**Proteome of immortalized mouse embryonic fibroblasts (1 to 265 of 9012)**

Whole-cell lysates of immortalized mouse embryonic fibroblasts were digested and measured by data-independent acquisition mass spectrometry. The cells were used to study ASH2L, an obligatory core subunit of the KMT2 complexes that place trimethylation on histone H3 lysine 4 at active promoters. ASH2L was depleted with a PROTAC degrader, and then restored by competing the degrader away. This page pools untreated cells and all treatment conditions, so it describes the general make-up of these fibroblasts rather than any one state.

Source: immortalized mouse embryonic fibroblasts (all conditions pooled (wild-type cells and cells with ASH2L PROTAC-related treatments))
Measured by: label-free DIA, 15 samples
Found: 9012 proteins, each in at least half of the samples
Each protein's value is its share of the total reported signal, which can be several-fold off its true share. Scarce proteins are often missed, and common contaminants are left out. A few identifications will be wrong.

1. Acta2 – Actin, aortic smooth muscle | 37000 ppm
2. Actg1 – Actin, cytoplasmic 2 | 30000 ppm
3. Vim – Vimentin | 13000 ppm
4. Eef1a1 – Elongation factor 1-alpha 1 | 12000 ppm
5. Gapdh – Glyceraldehyde-3-phosphate dehydrogenase | 11000 ppm
6. Lgals1 – Galectin-1 | 10000 ppm
7. H4c1 – Histone H4 | 9600 ppm
8. Rps27a – Ubiquitin-ribosomal protein eS31 fusion protein | 8300 ppm
9. H2ac21 – Histone H2A type 2-B | 7200 ppm
10. H3-5/H3c1/H3c2/… – Histone H3.3C | 6900 ppm
11. Ppia – Peptidyl-prolyl cis-trans isomerase A | 6500 ppm
12. H2bc7 – Histone H2B type 1-F/J/L | 6100 ppm
13. Tpm3 – Tropomyosin alpha-3 chain | 5600 ppm
14. Cfl1 – Cofilin-1 | 5500 ppm
15. Tpm1 – Tropomyosin alpha-1 chain | 5500 ppm
16. Pkm – Pyruvate kinase PKM | 5400 ppm
17. Tuba1c – Tubulin alpha-1C chain | 5400 ppm
18. S100a6 – Protein S100-A6 | 5300 ppm
19. Eno1 – Alpha-enolase | 5300 ppm
20. Hsp90ab1 – Heat shock protein HSP 90-beta | 5000 ppm
21. H2ac4 – Histone H2A type 1-B | 4900 ppm
22. Tagln – Transgelin | 4900 ppm
23. Trap1 – Heat shock protein 75 kDa, mitochondrial | 4800 ppm
24. Serpinh1 – Serpin H1 | 4600 ppm
25. Myl6 – Myosin light polypeptide 6 | 4500 ppm
26. Tubb4b – Tubulin beta-4B chain | 4000 ppm
27. Ckap4 – Cytoskeleton-associated protein 4 | 3900 ppm
28. Hspa8 – Heat shock cognate 71 kDa protein | 3800 ppm
29. Ahnak – AHNAK nucleoprotein | 3500 ppm
30. Pfn1 – Profilin-1 | 3400 ppm
31. Myh9 – Myosin-9 | 3200 ppm
32. Eef2 – Elongation factor 2 | 3100 ppm
33. Tagln2 – Transgelin-2 | 3100 ppm
34. Anxa1 – Annexin A1 | 3100 ppm
35. Npc2 – NPC intracellular cholesterol transporter 2 | 2900 ppm
36. Cald1 – Caldesmon 1 | 2900 ppm
37. S100a4 – Protein S100-A4 | 2900 ppm
38. Nme2 – Nucleoside diphosphate kinase B | 2900 ppm
39. Txn – Thioredoxin | 2800 ppm
40. Anxa2 – Annexin A2 | 2700 ppm
41. Actn1 – Alpha-actinin-1 | 2600 ppm
42. Dstn – Destrin | 2600 ppm
43. Rplp2 – Large ribosomal subunit protein P2 | 2600 ppm
44. Npm1 – Nucleophosmin | 2600 ppm
45. Myl12b – Myosin regulatory light chain 12B | 2500 ppm
46. Prdx1 – Peroxiredoxin-1 | 2400 ppm
47. Ldha – L-lactate dehydrogenase A chain | 2400 ppm
48. H1-3 – Histone H1.3 | 2300 ppm
49. Gsn – Gelsolin | 2300 ppm
50. Cnn3 – Calponin-3 | 2300 ppm
51. Pgk1 – Phosphoglycerate kinase 1 | 2300 ppm
52. Vps51 – Vacuolar protein sorting-associated protein 51 homolog | 2300 ppm
53. Anxa5 – Annexin A5 | 2200 ppm
54. Calr – Calreticulin | 2200 ppm
55. Myh10 – Myosin-10 | 2200 ppm
56. Mif – Macrophage migration inhibitory factor | 2100 ppm
57. Aldoart1 – Fructose-bisphosphate aldolase | 2100 ppm
58. Iqgap1 – Ras GTPase-activating-like protein IQGAP1 | 2100 ppm
59. Ywhag – 14-3-3 protein gamma | 2100 ppm
60. Slc25a5 – ADP/ATP translocase 2 | 2100 ppm
61. Aldoa – Fructose-bisphosphate aldolase A | 2100 ppm
62. Arhgdia – Rho GDP-dissociation inhibitor 1 | 2100 ppm
63. Flna – Filamin-A | 2000 ppm
64. Pdia3 – Protein disulfide-isomerase A3 | 2000 ppm
65. Hspa5 – Endoplasmic reticulum chaperone BiP | 1900 ppm
66. Rdx – Radixin | 1900 ppm
67. Rps20 – Small ribosomal subunit protein uS10 | 1900 ppm
68. Rps25 – Small ribosomal subunit protein eS25 | 1800 ppm
69. Arf5 – ADP-ribosylation factor 5 | 1800 ppm
70. Atp5f1b – ATP synthase F(1) complex catalytic subunit beta, mitochondrial | 1800 ppm
71. Msn – Moesin | 1800 ppm
72. Rpl27a – Large ribosomal subunit protein uL15 | 1800 ppm
73. Eif4a1 – Eukaryotic initiation factor 4A-I | 1800 ppm
74. Rps7 – Small ribosomal subunit protein eS7 | 1800 ppm
75. Eef1d – Elongation factor 1-delta | 1700 ppm
76. P4hb – Protein disulfide-isomerase | 1700 ppm
77. Slc25a3 – Solute carrier family 25 member 3 | 1700 ppm
78. Calm1/Calm2/Calm3 – Calmodulin-1 | 1700 ppm
79. Hsp90b1 – Endoplasmin | 1700 ppm
80. Atp1b3 – Sodium/potassium-transporting ATPase subunit beta-3 | 1700 ppm
81. Rab33b – Ras-related protein Rab-33B | 1600 ppm
82. Ndufa5 – NADH dehydrogenase [ubiquinone] 1 alpha subcomplex subunit 5 | 1600 ppm
83. Cstb – Cystatin-B | 1600 ppm
84. Flnc – Filamin-C | 1600 ppm
85. Rps16 – Small ribosomal subunit protein uS9 | 1600 ppm
86. Rpsa – Small ribosomal subunit protein uS2 | 1600 ppm
87. Mdh2 – Malate dehydrogenase, mitochondrial | 1600 ppm
88. Hspe1 – 10 kDa heat shock protein, mitochondrial | 1600 ppm
89. Tpm4 – Tropomyosin alpha-4 chain | 1500 ppm
90. Fhl1 – Four and a half LIM domains protein 1 | 1500 ppm
91. Cnn1 – Calponin-1 | 1500 ppm
92. Csrp1 – Cysteine and glycine-rich protein 1 | 1500 ppm
93. Hsp90aa1 – Heat shock protein HSP 90-alpha | 1500 ppm
94. Rtn4 – Reticulon-4 | 1500 ppm
95. Pgam1 – Phosphoglycerate mutase 1 | 1400 ppm
96. Vcl – Vinculin | 1400 ppm
97. Lmna – Prelamin-A/C | 1400 ppm
98. Rpl12 – Large ribosomal subunit protein uL11 | 1400 ppm
99. Rpl18 – Large ribosomal subunit protein eL18 | 1400 ppm
100. Eif5a – Eukaryotic translation initiation factor 5A-1 | 1400 ppm
101. Rpl11 – Large ribosomal subunit protein uL5 | 1400 ppm
102. Hspd1 – 60 kDa heat shock protein, mitochondrial | 1400 ppm
103. Rpl7a – Large ribosomal subunit protein eL8 | 1300 ppm
104. Hnrnpa2b1 – Heterogeneous nuclear ribonucleoproteins A2/B1 | 1300 ppm
105. Esd – S-formylglutathione hydrolase | 1300 ppm
106. Atp5f1a – ATP synthase F(1) complex subunit alpha, mitochondrial | 1300 ppm
107. Cnn2 – Calponin-2 | 1300 ppm
108. Ran – GTP-binding nuclear protein Ran | 1300 ppm
109. Hnrnpa1 – Heterogeneous nuclear ribonucleoprotein A1 | 1300 ppm
110. Rpl35 – Large ribosomal subunit protein uL29 | 1300 ppm
111. Canx – Calnexin | 1300 ppm
112. Rpl27 – Large ribosomal subunit protein eL27 | 1300 ppm
113. Rps3 – Small ribosomal subunit protein uS3 | 1300 ppm
114. Rpl23a – Large ribosomal subunit protein uL23 | 1300 ppm
115. Opa1 – Dynamin-like GTPase OPA1, mitochondrial | 1300 ppm
116. Rps19 – Small ribosomal subunit protein eS19 | 1200 ppm
117. Acadl – Long-chain specific acyl-CoA dehydrogenase, mitochondrial | 1200 ppm
118. Rpl19 – Large ribosomal subunit protein eL19 | 1200 ppm
119. Rps8 – Small ribosomal subunit protein eS8 | 1200 ppm
120. Rpl17 – Large ribosomal subunit protein uL22 | 1200 ppm
121. Rps2 – Small ribosomal subunit protein uS5 | 1200 ppm
122. Rps13 – Small ribosomal subunit protein uS15 | 1200 ppm
123. Rps3a – Small ribosomal subunit protein eS1 | 1200 ppm
124. Inpp5b – Type II inositol 1,4,5-trisphosphate 5-phosphatase | 1200 ppm
125. Rps14 – Small ribosomal subunit protein uS11 | 1200 ppm
126. Rps26 – Small ribosomal subunit protein eS26 | 1200 ppm
127. Fscn1 – Fascin | 1200 ppm
128. Rpl30 – Large ribosomal subunit protein eL30 | 1200 ppm
129. Basp1 – Brain acid soluble protein 1 | 1200 ppm
130. Rpl5 – Large ribosomal subunit protein uL18 | 1200 ppm
131. Rab1b – Ras-related protein Rab-1B | 1200 ppm
132. Rps15a – Small ribosomal subunit protein uS8 | 1200 ppm
133. Ncl – Nucleolin | 1200 ppm
134. Rpl31 – Large ribosomal subunit protein eL31 | 1200 ppm
135. Rps9 – Small ribosomal subunit protein uS4 | 1200 ppm
136. Larp1 – La-related protein 1 | 1200 ppm
137. Rack1 – Small ribosomal subunit protein RACK1 | 1200 ppm
138. Rpl14 – Large ribosomal subunit protein eL14 | 1200 ppm
139. Rpl13 – Large ribosomal subunit protein eL13 | 1200 ppm
140. Rpl7 – Large ribosomal subunit protein uL30 | 1100 ppm
141. Rpl6 – Large ribosomal subunit protein eL6 | 1100 ppm
142. Rpl22 – Large ribosomal subunit protein eL22 | 1100 ppm
143. Rps18 – Small ribosomal subunit protein uS13 | 1100 ppm
144. Ywhae – 14-3-3 protein epsilon | 1100 ppm
145. Rpl8 – Large ribosomal subunit protein uL2 | 1100 ppm
146. S100a10 – Protein S100-A10 | 1100 ppm
147. Pebp1 – Phosphatidylethanolamine-binding protein 1 | 1100 ppm
148. Kpnb1 – Importin subunit beta-1 | 1100 ppm
149. Tars1 – Threonine--tRNA ligase 1, cytoplasmic | 1100 ppm
150. Hnrnpab – Heterogeneous nuclear ribonucleoprotein A/B | 1100 ppm
151. Ppib – Peptidyl-prolyl cis-trans isomerase B | 1100 ppm
152. Tpi1 – Triosephosphate isomerase | 1100 ppm
153. Tbpl1 – TATA box-binding protein-like 1 | 1100 ppm
154. Rpl4 – Large ribosomal subunit protein uL4 | 1100 ppm
155. Nr2f6 – Nuclear receptor subfamily 2 group F member 6 | 1100 ppm
156. Rps4l – 40S ribosomal protein S4 | 1100 ppm
157. Ppm1g – Protein phosphatase 1G | 1100 ppm
158. Rplp0 – Large ribosomal subunit protein uL10 | 1100 ppm
159. Rpl13a – Large ribosomal subunit protein uL13 | 1100 ppm
160. Tpm3-rs7 – Tropomyosin 3, related sequence 7 | 1100 ppm
161. Rplp1 – Large ribosomal subunit protein P1 | 1000 ppm
162. Trim56 – E3 ubiquitin-protein ligase TRIM56 | 1000 ppm
163. Rpl26 – Large ribosomal subunit protein uL24 | 1000 ppm
164. Sod1 – Superoxide dismutase [Cu-Zn] | 1000 ppm
165. Hspa4 – Heat shock 70 kDa protein 4 | 1000 ppm
166. Eef1g – Elongation factor 1-gamma | 1000 ppm
167. Vcp – Transitional endoplasmic reticulum ATPase | 1000 ppm
168. Calu – Calumenin | 1000 ppm
169. S100a11 – Protein S100-A11 | 1000 ppm
170. Wdr1 – WD repeat-containing protein 1 | 1000 ppm
171. Rpl36 – Large ribosomal subunit protein eL36 | 990 ppm
172. Lmnb1 – Lamin-B1 | 990 ppm
173. Rps5 – Small ribosomal subunit protein uS7 | 980 ppm
174. Rps11 – Small ribosomal subunit protein uS17 | 980 ppm
175. Ptma – Prothymosin alpha | 980 ppm
176. Rpn2 – Dolichyl-diphosphooligosaccharide--protein glycosyltransferase subunit 2 | 970 ppm
177. Cyb5r3 – NADH-cytochrome b5 reductase 3 | 970 ppm
178. Rpl10a – Large ribosomal subunit protein uL1 | 960 ppm
179. Eef1b – Elongation factor 1-beta | 950 ppm
180. ASH2L – Set1/Ash2 histone methyltransferase complex subunit ASH2 | 950 ppm
181. Rpl23 – Large ribosomal subunit protein uL14 | 950 ppm
182. Hnrnpa3 – Heterogeneous nuclear ribonucleoprotein A3 | 950 ppm
183. Rps12 – Small ribosomal subunit protein eS12 | 940 ppm
184. Src – Proto-oncogene tyrosine-protein kinase Src | 940 ppm
185. Ywhaq – 14-3-3 protein theta | 940 ppm
186. Pcbp2 – Poly(rC)-binding protein 2 | 940 ppm
187. Rpl18a – Large ribosomal subunit protein eL20 | 930 ppm
188. Fau – Ubiquitin-like FUBI-ribosomal protein eS30 fusion protein | 930 ppm
189. Hspa9 – Stress-70 protein, mitochondrial | 920 ppm
190. Sec24c – SEC24 homolog C, COPII coat complex component | 910 ppm
191. Rps27 – Small ribosomal subunit protein eS27 | 910 ppm
192. Rps6 – Small ribosomal subunit protein eS6 | 910 ppm
193. Naca – Nascent polypeptide-associated complex subunit alpha, muscle-specific form | 900 ppm
194. Slc25a4 – ADP/ATP translocase 1 | 900 ppm
195. H1-4 – Histone H1.4 | 900 ppm
196. Arf1 – ADP-ribosylation factor 1 | 900 ppm
197. Rps21 – Small ribosomal subunit protein eS21 | 890 ppm
198. Rpl15 – Large ribosomal subunit protein eL15 | 890 ppm
199. Mtmr6 – Phosphatidylinositol-3,5-bisphosphate 3-phosphatase MTMR6 | 890 ppm
200. Prdx2 – Peroxiredoxin-2 | 890 ppm
201. Cct4 – T-complex protein 1 subunit delta | 890 ppm
202. Phb2 – Prohibitin-2 | 890 ppm
203. Plec – Plectin | 880 ppm
204. Pabpc4 – Polyadenylate-binding protein | 880 ppm
205. Rpl28 – Large ribosomal subunit protein eL28 | 870 ppm
206. Ttll12 – Tubulin--tyrosine ligase-like protein 12 | 860 ppm
207. Cap1 – Adenylyl cyclase-associated protein 1 | 860 ppm
208. H1-5 – Histone H1.5 | 860 ppm
209. Sptbn1 – Spectrin beta chain, non-erythrocytic 1 | 860 ppm
210. Nme1 – Nucleoside diphosphate kinase A | 860 ppm
211. Flnb – Filamin-B | 850 ppm
212. Rpl21 – Large ribosomal subunit protein eL21 | 850 ppm
213. Rpl9 – Large ribosomal subunit protein uL6 | 840 ppm
214. Col1a1 – Collagen alpha-1(I) chain | 840 ppm
215. Actn4 – Alpha-actinin-4 | 840 ppm
216. Mtpn – Myotrophin | 830 ppm
217. Ppil1 – Peptidyl-prolyl cis-trans isomerase-like 1 | 830 ppm
218. Phgdh – D-3-phosphoglycerate dehydrogenase | 820 ppm
219. Cav1 – Caveolin-1 | 820 ppm
220. Prkab2 – 5'-AMP-activated protein kinase subunit beta-2 | 810 ppm
221. Pdia6 – Protein disulfide-isomerase A6 | 800 ppm
222. Hnrnpd – Heterogeneous nuclear ribonucleoprotein D0 | 800 ppm
223. Ctsd – Cathepsin D | 800 ppm
224. Dbi – Acyl-CoA-binding protein | 790 ppm
225. Hnrnpk – Heterogeneous nuclear ribonucleoprotein K | 780 ppm
226. Rhoa – Transforming protein RhoA | 770 ppm
227. Ddx5 – Probable ATP-dependent RNA helicase DDX5 | 760 ppm
228. Rpl36a – Large ribosomal subunit protein eL42 | 760 ppm
229. Rpl3 – Large ribosomal subunit protein uL3 | 750 ppm
230. Rpl24 – Large ribosomal subunit protein eL24 | 740 ppm
231. Rpl34 – Large ribosomal subunit protein eL34 | 740 ppm
232. Fasn – Fatty acid synthase | 740 ppm
233. Ube2n – Ubiquitin-conjugating enzyme E2 N | 740 ppm
234. Pdlim1 – PDZ and LIM domain protein 1 | 740 ppm
235. Nars1 – Asparagine--tRNA ligase, cytoplasmic | 730 ppm
236. Rps24 – Small ribosomal subunit protein eS24 | 730 ppm
237. Psap – Prosaposin | 730 ppm
238. Nup98 – Nuclear pore complex protein Nup98-Nup96 | 730 ppm
239. Rpl35a – Large ribosomal subunit protein eL33 | 720 ppm
240. Ptges3 – Prostaglandin E synthase 3 | 720 ppm
241. Ywhab – 14-3-3 protein beta/alpha | 720 ppm
242. Psat1 – Phosphoserine aminotransferase | 720 ppm
243. Rps28 – Small ribosomal subunit protein eS28 | 720 ppm
244. Cct8 – T-complex protein 1 subunit theta | 720 ppm
245. Saraf – Store-operated calcium entry-associated regulatory factor | 720 ppm
246. Tnks1bp1 – 182 kDa tankyrase-1-binding protein | 710 ppm
247. Fus – RNA-binding protein FUS | 710 ppm
248. Cct2 – T-complex protein 1 subunit beta | 700 ppm
249. Nap1l1 – Nucleosome assembly protein 1-like 1 | 700 ppm
250. Rps23 – Small ribosomal subunit protein uS12 | 700 ppm
251. Ctsb – Cathepsin B | 700 ppm
252. Fabp5 – Fatty acid-binding protein 5 | 700 ppm
253. Rps4x – Small ribosomal subunit protein eS4 | 690 ppm
254. Tpt1 – Translationally-controlled tumor protein | 690 ppm
255. Cct3 – T-complex protein 1 subunit gamma | 690 ppm
256. Hnrnpu – Heterogeneous nuclear ribonucleoprotein U | 680 ppm
257. Nap1l4 – Nucleosome assembly protein 1-like 4 | 680 ppm
258. Ddx27 – Probable ATP-dependent RNA helicase DDX27 | 670 ppm
259. Cs – Citrate synthase, mitochondrial | 670 ppm
260. Rpl32 – Large ribosomal subunit protein eL32 | 670 ppm
261. Myl9 – Myosin regulatory light polypeptide 9 | 670 ppm
262. Oat – Ornithine aminotransferase, mitochondrial | 670 ppm
263. Tubb2b – Tubulin beta-2B chain | 670 ppm
264. Ybx1 – Y-box-binding protein 1 | 670 ppm
265. Rpl29 – Large ribosomal subunit protein eL29 | 660 ppm

Cytoskeletal proteins lead the list, including smooth-muscle actin, vimentin, transgelin, tropomyosins and caldesmon, along with the collagen chaperone serpin H1. Together these point to contractile, myofibroblast-like fibroblasts. Core histones and glycolytic enzymes are also among the most abundant proteins, as expected for proliferating cultured cells. Values are each protein's share of the total measured protein intensity, not absolute amounts.